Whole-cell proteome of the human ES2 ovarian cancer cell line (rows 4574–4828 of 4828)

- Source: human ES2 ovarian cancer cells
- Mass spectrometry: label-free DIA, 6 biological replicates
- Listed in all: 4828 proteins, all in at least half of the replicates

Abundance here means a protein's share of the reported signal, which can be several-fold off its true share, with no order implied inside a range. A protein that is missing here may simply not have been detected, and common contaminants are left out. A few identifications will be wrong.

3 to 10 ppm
- AGFG2
- AKAP17A
- AKR1C3
- AKT3
- AMIGO2
- APOOL
- ARSB
- ATF7IP
- BAG4
- BCAP29
- BORCS7
- C2orf69
- CALCOCO1
- CARMIL1
- CBX2
- CDS2
- CHEK2
- CHTF18
- CLCN7
- CNOT11
- CNOT4
- COMMD2
- CYP2S1
- DDR1
- DYNC2I2
- EEF2K
- EHBP1L1
- ELOA
- EP400
- EPB41
- EPG5
- ERCC2
- ETS1
- FAM210B
- FBXO17
- FPGT
- GCC2
- GID8
- GNB1L
- GPR107
- GRPEL2
- HAUS6
- HDGFL3
- HIRIP3
- HMMR
- ISOC2
- ITGB3
- ITSN2
- KATNAL1
- KCT2
- KDELR1
- KIF3A
- KLHL11
- LETMD1
- LMBR1
- LPCAT4
- LRRC1
- LRRC58
- MAEA
- MAPK8
- MAU2
- MBOAT2
- MED27
- MELK
- MICU2
- MPLKIP
- MRGBP
- MTMR1
- MVK
- NAA40
- NAB2
- NOA1
- NOG
- NOL8
- OXR1
- PCIF1
- PHKA2
- PIK3R1
- PINX1
- PLCB1
- PLEKHF1
- PMM1
- POFUT2
- PPP1R11
- PPP1R8
- PSRC1
- PTPRG
- RAB2B
- RAMAC
- RANBP10
- RBM15B
- RBMXL1
- RELCH
- RETREG3
- RIN2
- RNF14
- RRP36
- RSBN1
- SCO2
- SGSH
- SH3BP5L
- SIRT2
- SLC25A17
- SLMAP
- SMAD2
- SMARCAL1
- SPAG5
- SPICE1
- SPNS1
- SPRY2
- SPTY2D1
- STARD3NL
- STXBP2
- STXBP4
- SUFU
- SUMF1
- TAF4
- TIMM10
- TMA7
- TMEM201
- TMEM245
- TMEM65
- TOM1
- TOMM20
- TONSL
- TRAM2
- TRAPPC12
- TSEN2
- TTC5
- TTF2
- UBL7
- UBR2
- VIPAS39
- VPS26B
- WDR13
- WWC1
- ZHX1
- ZNF24
- ZNF281
- ZZEF1

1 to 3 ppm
- ABL1
- ACOX3
- ADGRE5
- ALG6
- ARNT
- ATRN
- BLTP3A
- BRD7
- BUB1B
- BUD13
- C19orf47
- CACNA2D1
- CAV2
- CCDC88A
- CENPF
- CHD7
- CNST
- COL4A2
- CRBN
- CYHR1
- DAGLB
- DHX34
- DNAJB2
- ELF1
- EPHA4
- ERCC5
- ESS2
- EXOC6
- F3
- FHIP2A
- FOSL2
- GPATCH8
- GTF2H3
- HDAC8
- HMCES
- IPO13
- ITM2B
- KDELR2
- KIF3B
- KLF16
- KLHL22
- KMT2A
- LOXL2
- MARS2
- MFSD3
- MICALL2
- MICOS13
- MIDEAS
- MLLT11
- MRPL30
- MSL1
- MSRA
- MTG2
- MTMR10
- MYO10
- MYO5C/MYO5B/MYO5A
- NDE1
- NOMO3/NOMO2
- NUBPL
- OBSL1
- OSBPL6
- PAM
- PI4K2B
- PIAS1
- POLE2
- POM121
- PPCDC
- PPP1R12C
- PTCD1
- RASSF2
- REPIN1
- RGL2
- RIMOC1
- SAP18
- SCAF1
- SDC4
- SLC4A7
- SNX16
- SPAST
- SSBP3
- SYNJ2
- TAMM41
- TBC1D10A
- TDRD3
- TERF2
- TFAP4
- TFPI2
- THAP12
- TP63
- TRMT11
- TSC2
- TSPAN14
- TSPO
- TTC38
- TWNK
- UCKL1
- UIMC1
- XPR1
- ZFAND5
- ZMYM4
- ZNF787
- ZNF830
- ZNFX1

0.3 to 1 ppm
- BICD1
- DDX19B
- GTPBP3
- INCENP
- NRP2
- PRPF39
- RNF170
- SUOX
- TAOK1
- TBCEL
- TPCN1
- WDR47